## Chlorocebus sabaeus Death associated protein 3 (DAP3) [A0A0D9S561]

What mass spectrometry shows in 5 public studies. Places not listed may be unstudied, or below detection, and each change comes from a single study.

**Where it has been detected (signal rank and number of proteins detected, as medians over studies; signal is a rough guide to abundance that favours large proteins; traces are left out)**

COS-7 cells | rank 1300 of 7900 (1 study)
Vero E6 cells (Chlorocebus sabaeus with Severe acute respiratory syndrome coronavirus 2) | rank 1900 of 4300 (4 studies, 960 to 3400)
Vero E6 cells | rank 3400 of 6100 (1 study)